H4C4 (Histone H4) in Felis catus

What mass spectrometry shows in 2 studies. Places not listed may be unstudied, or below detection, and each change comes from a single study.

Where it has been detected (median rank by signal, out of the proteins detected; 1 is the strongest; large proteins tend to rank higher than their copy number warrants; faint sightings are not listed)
oocytes | no. 20 of 3200 (1 study)
adipose tissue | no. 140 of 350 (1 study)
connective tissue | no. 330 of 1800 (1 study)
skeletal muscle | no. 980 of 2100 (1 study)